**Arabidopsis thaliana At3g12650 (Transmembrane protein)**

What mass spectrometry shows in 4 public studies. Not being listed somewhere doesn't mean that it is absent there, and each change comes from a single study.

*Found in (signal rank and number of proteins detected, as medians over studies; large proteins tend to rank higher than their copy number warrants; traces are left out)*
- root — no. 2900 of 7800 (2 studies, 2800 to 3100)
- whole plant — no. 3200 of 4600 (1 study)

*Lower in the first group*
- Arabidopsis thaliana plants; carbon starvation vs control with carbon, in atg5 knockout: 1.6x (n=4)